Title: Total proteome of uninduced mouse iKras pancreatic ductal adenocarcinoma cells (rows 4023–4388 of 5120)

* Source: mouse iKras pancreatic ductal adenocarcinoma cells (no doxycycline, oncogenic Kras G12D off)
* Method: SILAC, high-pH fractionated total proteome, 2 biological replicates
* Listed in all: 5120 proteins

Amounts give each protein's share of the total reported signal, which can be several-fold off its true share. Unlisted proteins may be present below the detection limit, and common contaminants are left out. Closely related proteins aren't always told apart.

rank	symbol	description	amount (ppm)	seen_in
4023	Elp6	Elongator complex protein 6	4.8	2/2
4024	Nol12	Nucleolar protein 12	4.8	2/2
4025	Jmjd1c	Probable JmjC domain-containing histone demethylation protein 2C	4.8	2/2
4026	Tax1bp1	Tax1-binding protein 1 homolog	4.8	2/2
4027	Katna1	Katanin p60 ATPase-containing subunit A1	4.7	2/2
4028	Custos	Protein CUSTOS	4.7	2/2
4029	Pcf11	Pre-mRNA cleavage complex 2 protein Pcf11	4.7	2/2
4030	Gpam	Glycerol-3-phosphate acyltransferase 1, mitochondrial	4.7	2/2
4031	Itm2b	Integral membrane protein 2B	4.7	2/2
4032	Tmx1	Thioredoxin-related transmembrane protein 1	4.7	2/2
4033	Wdfy1	WD repeat and FYVE domain-containing protein 1	4.7	2/2
4034	Rint1	RAD50-interacting protein 1	4.7	2/2
4035	Oscp1	Protein OSCP1	4.7	2/2
4036	Nop10	H/ACA ribonucleoprotein complex subunit 3	4.7	2/2
4037	Eif1ad	Probable RNA-binding protein EIF1AD	4.7	2/2
4038	Spp1	Osteopontin	4.7	2/2
4039	Gltp	Glycolipid transfer protein	4.7	2/2
4040	Rsrc1	Serine/Arginine-related protein 53	4.7	2/2
4041	Cip2a	Protein CIP2A	4.7	2/2
4042	Gnpda2	Glucosamine-6-phosphate deaminase 2	4.7	2/2
4043	Dhx37	DEAH (Asp-Glu-Ala-His) box polypeptide 37	4.7	2/2
4044	Lats1	Serine/threonine-protein kinase LATS1	4.7	2/2
4045	Acox3	Peroxisomal acyl-coenzyme A oxidase 3	4.7	2/2
4046	Eif4enif1	Eukaryotic translation initiation factor 4E transporter	4.7	2/2
4047	Ythdc1	YTH domain-containing protein 1	4.6	2/2
4048	Ctu2	Cytoplasmic tRNA 2-thiolation protein 2	4.6	2/2
4049	Dapk3	Death-associated protein kinase 3	4.6	2/2
4050	Mrpl2	Large ribosomal subunit protein uL2m	4.6	2/2
4051	Lonp2	Lon protease homolog 2, peroxisomal	4.6	2/2
4052	Plekhf1	Pleckstrin homology domain-containing family F member 1	4.6	2/2
4053	Cdk5rap2	CDK5 regulatory subunit-associated protein 2	4.6	2/2
4054	Pdcl	Phosducin-like protein	4.6	2/2
4055	Ndufb7	NADH dehydrogenase [ubiquinone] 1 beta subcomplex subunit 7	4.6	2/2
4056	Chchd1	Small ribosomal subunit protein mS37	4.6	2/2
4057	Trappc12	Trafficking protein particle complex subunit 12	4.6	2/2
4058	Rbm45	RNA-binding protein 45	4.6	2/2
4059	Nat2	Arylamine N-acetyltransferase 2	4.6	2/2
4060	Ap4e1	AP-4 complex subunit epsilon-1	4.6	2/2
4061	Ldah	Lipid droplet-associated hydrolase	4.6	2/2
4062	Bcar3	Breast cancer anti-estrogen resistance protein 3 homolog	4.6	2/2
4063	Ep400	E1A-binding protein p400	4.6	2/2
4064	Rasal2	RAS protein activator like 2	4.6	2/2
4065	Mpdz	Multiple PDZ domain protein	4.5	2/2
4066	Ppp1r12c	Protein phosphatase 1 regulatory subunit 12C	4.5	2/2
4067	Rabl3	Rab-like protein 3	4.5	2/2
4068	E9PXR0		4.5	2/2
4069	Ercc6l	DNA excision repair protein ERCC-6-like	4.5	2/2
4070	Atm	Serine-protein kinase ATM	4.5	2/2
4071	Rab23	Ras-related protein Rab-23	4.5	2/2
4072	Abhd12	Lysophosphatidylserine lipase ABHD12	4.5	2/2
4073	Polr1b	DNA-directed RNA polymerase I subunit RPA2	4.5	2/2
4074	Wdr45	WD repeat domain phosphoinositide-interacting protein 4	4.5	2/2
4075	Pola1	DNA polymerase alpha catalytic subunit	4.5	2/2
4076	Septin5	Septin-5	4.5	2/2
4077	Gabarapl2	Gamma-aminobutyric acid receptor-associated protein-like 2	4.5	2/2
4078	Hscb	Iron-sulfur cluster co-chaperone protein HscB	4.5	2/2
4079	Suds3	Sin3 histone deacetylase corepressor complex component SDS3	4.5	2/2
4080	Ttc5	Tetratricopeptide repeat protein 5	4.5	2/2
4081	Xrcc4	DNA repair protein XRCC4	4.5	2/2
4082	Pxk	PX domain-containing protein kinase-like protein	4.5	2/2
4083	Chaf1b	Chromatin assembly factor 1 subunit B	4.5	2/2
4084	Rufy1	RUN and FYVE domain-containing protein 1	4.5	2/2
4085	Lsm1	U6 snRNA-associated Sm-like protein LSm1	4.5	2/2
4086	B3glct	Beta-1,3-glucosyltransferase	4.5	2/2
4087	Chn1	N-chimaerin	4.5	2/2
4088	Tnfaip3	Tumor necrosis factor alpha-induced protein 3	4.5	2/2
4089	Kif14	Kinesin-like protein	4.5	2/2
4090	Rabif	Guanine nucleotide exchange factor MSS4	4.5	2/2
4091	Gtpbp3	5-taurinomethyluridine-[tRNA] synthase subunit GTPB3, mitochondrial	4.5	2/2
4092	Wdr33	pre-mRNA 3' end processing protein WDR33	4.5	2/2
4093	Cisd3	CDGSH iron-sulfur domain-containing protein 3, mitochondrial	4.5	2/2
4094	Traf6	TNF receptor-associated factor 6	4.5	2/2
4095	Ints6	Integrator complex subunit 6	4.5	2/2
4096	Casp9	Caspase-9	4.4	2/2
4097	Rrp1b	Ribosomal RNA processing protein 1 homolog B	4.4	2/2
4098	Deptor	DEP domain-containing mTOR-interacting protein	4.4	2/2
4099	Mcee	Methylmalonyl-CoA epimerase, mitochondrial	4.4	2/2
4100	Eif2ak4	eIF-2-alpha kinase GCN2	4.4	2/2
4101	Gtf3c2	General transcription factor 3C polypeptide 2	4.4	2/2
4102	Morf4l2	Mortality factor 4-like protein 2	4.4	2/2
4103	Ntpcr	Cancer-related nucleoside-triphosphatase homolog	4.4	2/2
4104	Podxl	Podocalyxin	4.4	2/2
4105	Ift172	Intraflagellar transport protein 172 homolog	4.3	2/2
4106	Srxn1	Sulfiredoxin-1	4.3	2/2
4107	Gosr2	Golgi SNAP receptor complex member 2	4.3	2/2
4108	Impdh1	Inosine-5'-monophosphate dehydrogenase 1	4.3	2/2
4109	Dcaf13	DDB1- and CUL4-associated factor 13	4.3	2/2
4110	Ncoa2	Nuclear receptor coactivator 2	4.3	2/2
4111	Mtcl1	Microtubule cross-linking factor 1	4.3	2/2
4112	Nbn	Nibrin	4.3	2/2
4113	Q5EBG8	Uncharacterized protein C1orf50 homolog	4.3	2/2
4114	Cnp	2',3'-cyclic-nucleotide 3'-phosphodiesterase	4.3	2/2
4115	Tpd52l1	Tumor protein D53	4.3	2/2
4116	Abitram	Protein Abitram	4.3	2/2
4117	Chn2	Beta-chimaerin	4.3	2/2
4118	Tfcp2	Alpha-globin transcription factor CP2	4.3	2/2
4119	Slc26a2	Sulfate transporter	4.3	2/2
4120	Eif4ebp1	Eukaryotic translation initiation factor 4E-binding protein 1	4.3	2/2
4121	Plekha7	Pleckstrin homology domain-containing family A member 7	4.3	2/2
4122	Pus7l	Pseudouridylate synthase PUS7L	4.3	2/2
4123	Mgat1	Alpha-1,3-mannosyl-glycoprotein 2-beta-N-acetylglucosaminyltransferase	4.3	2/2
4124	Trmt11	tRNA (guanine(10)-N(2))-methyltransferase TRMT11	4.3	2/2
4125	Nbeal1	Neurobeachin like 1	4.3	2/2
4126	Wwp2	NEDD4-like E3 ubiquitin-protein ligase WWP2	4.3	2/2
4127	Tmtc3	Protein O-mannosyl-transferase TMTC3	4.3	2/2
4128	B4galt1	Beta-1,4-galactosyltransferase 1	4.3	2/2
4129	As3mt	Arsenite methyltransferase	4.2	2/2
4130	Vps39	Vam6/Vps39-like protein	4.2	2/2
4131	Aspa	Aspartoacylase	4.2	2/2
4132	Ncoa3	Nuclear receptor coactivator 3	4.2	2/2
4133	Mpnd	MPN domain-containing protein	4.2	2/2
4134	Tcirg1	V-type proton ATPase subunit a	4.2	2/2
4135	Sel1l	Protein sel-1 homolog 1	4.2	2/2
4136	Gnb4	Guanine nucleotide-binding protein subunit beta-4	4.2	2/2
4137	Pikfyve	1-phosphatidylinositol 3-phosphate 5-kinase	4.2	2/2
4138	Haus1	HAUS augmin-like complex subunit 1	4.2	2/2
4139	Cops9	COP9 signalosome complex subunit 9	4.2	2/2
4140	Zfc3h1	Zinc finger, C3H1-type containing	4.2	2/2
4141	Parp10	Protein mono-ADP-ribosyltransferase PARP10	4.2	2/2
4142	Cd63	CD63 antigen	4.2	2/2
4143	Gmpr2	GMP reductase 2	4.2	2/2
4144	Mta3	Metastasis-associated protein MTA3	4.2	2/2
4145	Usp40	Ubiquitin carboxyl-terminal hydrolase 40	4.1	2/2
4146	Focad	Focadhesin	4.1	2/2
4147	Ncln	BOS complex subunit NCLN	4.1	2/2
4148	Dock8	Dedicator of cytokinesis protein 8	4.1	2/2
4149	Traf2	TNF receptor-associated factor 2	4.1	2/2
4150	Pals2	Protein PALS2	4.1	2/2
4151	Efnb2	Ephrin-B2	4.1	2/2
4152	Fbxl18	F-box and leucine-rich repeat protein 18	4.1	2/2
4153	Stap2	Signal-transducing adaptor protein 2	4.1	2/2
4154	Pi4ka	Phosphatidylinositol 4-kinase alpha	4.1	2/2
4155	Apoo	MICOS complex subunit Mic26	4.1	2/2
4156	Uros	Uroporphyrinogen-III synthase	4.1	2/2
4157	Cdan1	Codanin-1	4.1	2/2
4158	Noc3l	Nucleolar complex protein 3 homolog	4.1	2/2
4159	1810030O07Rik	Uncharacterized protein CXorf38 homolog	4.1	2/2
4160	Cst3	Cystatin-C	4.1	2/2
4161	Fez2	Fasciculation and elongation protein zeta-2	4.1	2/2
4162	Kbtbd2	Kelch repeat and BTB domain-containing protein 2	4.1	2/2
4163	Tcf25	Ribosome quality control complex subunit TCF25	4.1	2/2
4164	Arhgap42	Rho GTPase-activating protein 42	4.1	2/2
4165	Srgap1	SLIT-ROBO Rho GTPase-activating protein 1	4.1	2/2
4166	Ambra1	Activating molecule in BECN1-regulated autophagy protein 1	4	2/2
4167	Rnaset2b	Ribonuclease T2	4	2/2
4168	Pfkfb2	6-phosphofructo-2-kinase/fructose-2,6-bisphosphatase 2	4	2/2
4169	Hectd4	HECT domain E3 ubiquitin protein ligase 4	4	2/2
4170	Itga5	Integrin alpha-5	4	2/2
4171	Trp53rkb	non-specific serine/threonine protein kinase	4	2/2
4172	Wdr54	WD repeat-containing protein 54	4	2/2
4173	Otulin	Ubiquitin thioesterase otulin	4	2/2
4174	Frmd4a	FERM domain-containing protein 4A	4	2/2
4175	Med15	Mediator of RNA polymerase II transcription subunit 15	4	2/2
4176	Pttg1ip	Pituitary tumor-transforming gene 1 protein-interacting protein	4	2/2
4177	Sytl5	Synaptotagmin-like protein 5	4	2/2
4178	Pdss2	All trans-polyprenyl-diphosphate synthase PDSS2	4	2/2
4179	Fuom	Fucose mutarotase	4	2/2
4180	Racgap1	Rac GTPase-activating protein 1	4	2/2
4181	Camsap1	Calmodulin-regulated spectrin-associated protein 1	4	2/2
4182	Adat1	tRNA-specific adenosine deaminase 1	4	2/2
4183	Tbc1d10b	TBC1 domain family member 10B	4	2/2
4184	Prrc2b	Protein PRRC2B	4	2/2
4185	Slc16a1	Monocarboxylate transporter 1	4	2/2
4186	Tor2a	Torsin-2A	4	2/2
4187	Tuft1	Tuftelin	4	2/2
4188	Nsmaf	Protein FAN	4	2/2
4189	Gabbr1	Gamma-aminobutyric acid type B receptor subunit 1	4	1/2
4190	Cxxc1	CXXC-type zinc finger protein 1	4	2/2
4191	Akap10	A-kinase anchor protein 10, mitochondrial	3.9	2/2
4192	Cyld	Ubiquitin carboxyl-terminal hydrolase CYLD	3.9	2/2
4193	Plekha6	Pleckstrin homology domain-containing family A member 6	3.9	2/2
4194	Taf4	TATA-box binding protein associated factor 4	3.9	2/2
4195	Wdr91	WD repeat-containing protein 91	3.9	2/2
4196	Samd4a	Protein Smaug homolog 1	3.9	2/2
4197	Pyroxd1	Pyridine nucleotide-disulfide oxidoreductase domain-containing protein 1	3.9	2/2
4198	Mau2	MAU2 chromatid cohesion factor homolog	3.9	2/2
4199	Tacc3	Transforming acidic coiled-coil-containing protein 3	3.9	2/2
4200	Nudt16l1/Nudt16	Tudor-interacting repair regulator protein	3.9	2/2
4201	Med13	Mediator of RNA polymerase II transcription subunit 13	3.9	2/2
4202	Bloc1s5	Biogenesis of lysosome-related organelles complex 1 subunit 5	3.9	2/2
4203	Reep5	Receptor expression-enhancing protein	3.9	2/2
4204	Kdm5a	Lysine-specific demethylase 5A	3.9	2/2
4205	Safb2	Scaffold attachment factor B2	3.9	2/2
4206	Os9	Protein OS-9	3.9	2/2
4207	Tulp3	Tubby-related protein 3	3.9	2/2
4208	Atp7a	Copper-transporting ATPase 1	3.9	2/2
4209	Armc9	LisH domain-containing protein ARMC9	3.9	2/2
4210	Pym1	Partner of Y14 and mago	3.9	2/2
4211	Chac2	Putative glutathione-specific gamma-glutamylcyclotransferase 2	3.8	2/2
4212	Mrpl55	Large ribosomal subunit protein mL55	3.8	2/2
4213	Relb	Transcription factor RelB	3.8	2/2
4214	Cyp20a1	Cytochrome P450 20A1	3.8	2/2
4215	Aurka	Aurora kinase A	3.8	2/2
4216	Lrch3	DISP complex protein LRCH3	3.8	2/2
4217	Mfn1	Mitofusin-1	3.8	2/2
4218	Pald1	Paladin	3.8	2/2
4219	Mycbp2	E3 ubiquitin-protein ligase MYCBP2	3.8	2/2
4220	Ercc3	General transcription and DNA repair factor IIH helicase/translocase subunit XPB	3.8	2/2
4221	Ift46	Intraflagellar transport protein 46 homolog	3.8	2/2
4222	Trnau1ap	tRNA selenocysteine 1-associated protein 1	3.8	2/2
4223	Tbc1d25	TBC1 domain family member 25	3.8	2/2
4224	Tmx3	Protein disulfide-isomerase TMX3	3.8	2/2
4225	Acad10	Acyl-CoA dehydrogenase family member 10	3.8	2/2
4226	Scaf4	SR-related and CTD-associated factor 4	3.8	2/2
4227	Wwc2	Protein WWC2	3.8	2/2
4228	Hps5	BLOC-2 complex member HPS5	3.8	2/2
4229	Mrpl41	Large ribosomal subunit protein mL41	3.8	2/2
4230	Acy3	N-acyl-aromatic-L-amino acid amidohydrolase (carboxylate-forming)	3.8	2/2
4231	Zc3h11a	Zinc finger CCCH domain-containing protein 11A	3.8	2/2
4232	Eral1	GTPase Era, mitochondrial	3.8	2/2
4233	Cnot11	CCR4-NOT transcription complex subunit 11	3.8	2/2
4234	Adat2	tRNA-specific adenosine deaminase 2	3.8	2/2
4235	Polr1f	DNA-directed RNA polymerase I subunit RPA43	3.7	2/2
4236	Nectin2	Nectin-2	3.7	2/2
4237	Prkdc	DNA-dependent protein kinase catalytic subunit	3.7	2/2
4238	Mrpl22	Large ribosomal subunit protein uL22m	3.7	2/2
4239	Wtap	Pre-mRNA-splicing regulator WTAP	3.7	2/2
4240	Cox16/Synj2bp	Cytochrome c oxidase assembly protein COX16 homolog, mitochondrial	3.7	2/2
4241	Ltbp3	Latent-transforming growth factor beta-binding protein 3	3.7	2/2
4242	Nmnat3	Nicotinamide/nicotinic acid mononucleotide adenylyltransferase 3	3.7	2/2
4243	Necap1	Adaptin ear-binding coat-associated protein 1	3.7	2/2
4244	Irs1	Insulin receptor substrate 1	3.7	2/2
4245	Mrps14	Small ribosomal subunit protein uS14m	3.7	2/2
4246	Dab2	Disabled homolog 2	3.7	2/2
4247	Ing5	Inhibitor of growth protein 5	3.7	2/2
4248	Washc3	WASH complex subunit 3	3.7	1/2
4249	Ddx51	ATP-dependent RNA helicase DDX51	3.7	2/2
4250	Ark2n	Protein ARK2N	3.7	2/2
4251	Dnmbp	Dynamin-binding protein	3.7	2/2
4252	Dis3l	DIS3-like exonuclease 1	3.7	2/2
4253	Twsg1	Twisted gastrulation protein homolog 1	3.7	2/2
4254	Pi4k2a	Phosphatidylinositol 4-kinase type 2-alpha	3.7	2/2
4255	Rtn4ip1	NAD(P)H oxidoreductase RTN4IP1, mitochondrial	3.7	2/2
4256	Snx33	Sorting nexin-33	3.7	2/2
4257	Gemin2	Gem-associated protein 2	3.6	2/2
4258	Pnpo	Pyridoxine-5'-phosphate oxidase	3.6	2/2
4259	Nabp2	SOSS complex subunit B1	3.6	2/2
4260	Cyb5r4	Cytochrome b5 reductase 4	3.6	2/2
4261	Nelfa	Negative elongation factor A	3.6	2/2
4262	Mien1	Migration and invasion enhancer 1	3.6	2/2
4263	Dvl2	Segment polarity protein dishevelled homolog DVL-2	3.6	2/2
4264	Map2k6	Dual specificity mitogen-activated protein kinase kinase 6	3.6	2/2
4265	Trim24	Transcription intermediary factor 1-alpha	3.6	2/2
4266	Serpinb8	Serpin B8	3.6	2/2
4267	Gpn1	GPN-loop GTPase 1	3.6	2/2
4268	Pcdh1	Protocadherin 1	3.6	2/2
4269	Babam1	BRISC and BRCA1-A complex member 1	3.6	2/2
4270	Mtg1	Mitochondrial ribosome-associated GTPase 1	3.5	2/2
4271	Rasa2	Ras GTPase-activating protein 2	3.5	1/2
4272	Fmn1	Formin-1	3.5	2/2
4273	Pnisr	Arginine/serine-rich protein PNISR	3.5	2/2
4274	Trim65	E3 ubiquitin-protein ligase TRIM65	3.5	2/2
4275	Mettl15	12S rRNA N(4)-cytidine methyltransferase METTL15	3.5	2/2
4276	Cybc1	Cytochrome b-245 chaperone 1	3.5	2/2
4277	Nceh1	Neutral cholesterol ester hydrolase 1	3.5	2/2
4278	Ep300	Histone acetyltransferase p300	3.5	2/2
4279	Pole4	DNA polymerase epsilon subunit 4	3.5	2/2
4280	Kdm6a	Lysine-specific demethylase 6A	3.5	2/2
4281	Yeats2	YEATS domain-containing protein 2	3.5	2/2
4282	Fibp	Acidic fibroblast growth factor intracellular-binding protein	3.5	2/2
4283	Itsn1	Intersectin-1	3.5	2/2
4284	Men1	Menin	3.5	2/2
4285	Naa12	N-terminal amino-acid N(alpha)-acetyltransferase NatA	3.5	2/2
4286	Pan3	PAN2-PAN3 deadenylation complex subunit Pan3	3.5	2/2
4287	Zyg11b	Protein zyg-11 homolog B	3.5	2/2
4288	Acat3	Acetyl-Coenzyme A acetyltransferase 3	3.5	1/2
4289	Timm23	Mitochondrial import inner membrane translocase subunit Tim23	3.5	2/2
4290	Becn1	Beclin-1	3.5	2/2
4291	Ctif	CBP80/20-dependent translation initiation factor	3.5	2/2
4292	Tada3	Transcriptional adapter 3	3.5	2/2
4293	Sp1	Transcription factor Sp1	3.5	2/2
4294	Cbl	E3 ubiquitin-protein ligase CBL	3.4	2/2
4295	Stx16	Syntaxin-16	3.4	2/2
4296	Naa40	N-alpha-acetyltransferase 40	3.4	2/2
4297	Ugt1a6	UDP-glucuronosyltransferase 1A6	3.4	2/2
4298	Dnlz	DNL-type zinc finger protein	3.4	2/2
4299	Clp1	Polyribonucleotide 5'-hydroxyl-kinase Clp1	3.4	2/2
4300	Crtc2	CREB-regulated transcription coactivator 2	3.4	2/2
4301	Maff/Mafk/Mafg	Transcription factor MafF	3.4	2/2
4302	Mis12	Protein MIS12 homolog	3.4	2/2
4303	Rapgef2	Rap guanine nucleotide exchange factor 2	3.4	2/2
4304	Tmem33	Transmembrane protein 33	3.4	2/2
4305	Pdrg1	p53 and DNA damage-regulated protein 1	3.4	2/2
4306	Nras	GTPase NRas	3.4	1/2
4307	Trmu	Mitochondrial tRNA-specific 2-thiouridylase 1	3.4	2/2
4308	Mex3c/Mex3b/Mex3d	RNA-binding E3 ubiquitin-protein ligase MEX3C	3.4	2/2
4309	Rilpl1	RILP-like protein 1	3.4	2/2
4310	Ccdc127	Coiled-coil domain-containing protein 127	3.4	2/2
4311	Aplf	Aprataxin and PNK-like factor	3.4	2/2
4312	Snta1	Alpha-1-syntrophin	3.4	2/2
4313	Rdh13	Retinol dehydrogenase 13	3.4	2/2
4314	Htatip2	Protein HTATIP2	3.4	2/2
4315	Krr1	KRR1 small subunit processome component homolog	3.4	2/2
4316	Cdc34	Ubiquitin-conjugating enzyme E2 R1	3.4	2/2
4317	Mark3	MAP/microtubule affinity-regulating kinase 3	3.4	2/2
4318	Slc12a4	Solute carrier family 12 member 4	3.4	2/2
4319	Prc1	Protein regulator of cytokinesis 1	3.4	2/2
4320	Gpsm2	G-protein-signaling modulator 2	3.4	2/2
4321	Dynlt3	Dynein light chain Tctex-type 3	3.4	2/2
4322	Tgfb1	Transforming growth factor beta-1 proprotein	3.4	2/2
4323	Med7	Mediator of RNA polymerase II transcription subunit 7	3.3	2/2
4324	Insr	Insulin receptor	3.3	2/2
4325	Samd9l	Sterile alpha motif domain-containing protein 9-like	3.3	2/2
4326	Ptpre	Receptor-type tyrosine-protein phosphatase epsilon	3.3	2/2
4327	Adamts1	A disintegrin and metalloproteinase with thrombospondin motifs 1	3.3	2/2
4328	Ric1	Guanine nucleotide exchange factor subunit RIC1	3.3	2/2
4329	Serpina3i	Serine (or cysteine) peptidase inhibitor, clade A, member 3I	3.3	2/2
4330	Pcm1	Pericentriolar material 1 protein	3.3	2/2
4331	Ifngr1	Interferon gamma receptor 1	3.3	2/2
4332	Osbpl6	Oxysterol-binding protein-related protein 6	3.3	2/2
4333	Dnajc5	DnaJ homolog subfamily C member 5	3.3	2/2
4334	Hmgxb4	High mobility group protein 2-like 1	3.3	2/2
4335	Hspb6	Heat shock protein beta-6	3.3	2/2
4336	Q8C3W1	Uncharacterized protein C1orf198 homolog	3.3	2/2
4337	Slc25a22	Mitochondrial glutamate carrier 1	3.3	2/2
4338	Gnpat	Dihydroxyacetone phosphate acyltransferase	3.3	2/2
4339	Nfix	Nuclear factor 1 X-type	3.3	2/2
4340	Supt3	SPT3, SAGA and STAGA complex component	3.3	2/2
4341	Tamm41	Phosphatidate cytidylyltransferase, mitochondrial	3.3	2/2
4342	Kif2c	Kinesin-like protein KIF2C	3.3	2/2
4343	Trmt10c	tRNA methyltransferase 10 homolog C	3.3	2/2
4344	Stk11ip	Serine/threonine-protein kinase 11-interacting protein	3.3	2/2
4345	Zwilch	Protein zwilch homolog	3.3	2/2
4346	Dock4	Dedicator of cytokinesis protein 4	3.3	2/2
4347	Xpo4	Exportin-4	3.3	2/2
4348	Uxs1	UDP-glucuronic acid decarboxylase 1	3.2	2/2
4349	Cdkn1b	Cyclin-dependent kinase inhibitor 1B	3.2	2/2
4350	Rhot1	Mitochondrial Rho GTPase 1	3.2	2/2
4351	Rbm38/Rbm24	RNA-binding protein 38	3.2	2/2
4352	Fam118b	Protein FAM118B	3.2	2/2
4353	Shcbp1	SHC SH2 domain-binding protein 1	3.2	2/2
4354	Rnf214	RING finger protein 214	3.2	2/2
4355	Irak4	Interleukin-1 receptor-associated kinase 4	3.2	2/2
4356	Ndufaf3	NADH dehydrogenase [ubiquinone] 1 alpha subcomplex assembly factor 3	3.2	2/2
4357	Tg	Thyroglobulin	3.2	2/2
4358	Cwc15	Spliceosome-associated protein CWC15 homolog	3.2	2/2
4359	Casc3	Protein CASC3	3.2	2/2
4360	Alpl	Alkaline phosphatase, tissue-nonspecific isozyme	3.2	2/2
4361	Zbtb33	Transcriptional regulator Kaiso	3.2	2/2
4362	Rab11fip1/Rab11fip2	Rab11 family-interacting protein 1	3.2	2/2
4363	Sgpl1	Sphingosine-1-phosphate lyase 1	3.2	2/2
4364	Pfn2	Profilin-2	3.2	2/2
4365	Prcp	Lysosomal Pro-X carboxypeptidase	3.2	2/2
4366	Nfat5	Nuclear factor of activated T-cells 5	3.2	2/2
4367	Zranb2	Zinc finger Ran-binding domain-containing protein 2	3.2	2/2
4368	Rngtt	mRNA-capping enzyme	3.1	2/2
4369	Stx6	Syntaxin-6	3.1	2/2
4370	Ephb4/Ephb3	Ephrin type-B receptor 4	3.1	2/2
4371	Gpatch8	G patch domain-containing protein 8	3.1	2/2
4372	Mkln1	Muskelin	3.1	2/2
4373	Sde2	Splicing regulator SDE2	3.1	2/2
4374	Stim1	Stromal interaction molecule 1	3.1	2/2
4375	Timm29	Mitochondrial import inner membrane translocase subunit Tim29	3.1	2/2
4376	Ncapg2	Condensin-2 complex subunit G2	3.1	2/2
4377	Ensa	Alpha-endosulfine	3.1	2/2
4378	Ubl5	Ubiquitin-like protein 5	3.1	2/2
4379	Ammecr1l	AMMECR1-like protein	3.1	2/2
4380	Hps6	BLOC-2 complex member HPS6	3.1	2/2
4381	Fam135a	Protein FAM135A	3.1	2/2
4382	Fbxo3	F-box only protein 3	3.1	2/2
4383	Runx2	Runt-related transcription factor 2	3.1	2/2
4384	L2hgdh	L-2-hydroxyglutarate dehydrogenase, mitochondrial	3.1	2/2
4385	Coa6	Cytochrome c oxidase assembly factor 6 homolog	3.1	2/2
4386	Lamc2	Laminin subunit gamma-2	3.1	2/2
4387	Adnp2	Activity-dependent neuroprotector homeobox protein 2	3.1	2/2
4388	Rbm19	Probable RNA-binding protein 19	3.1	2/2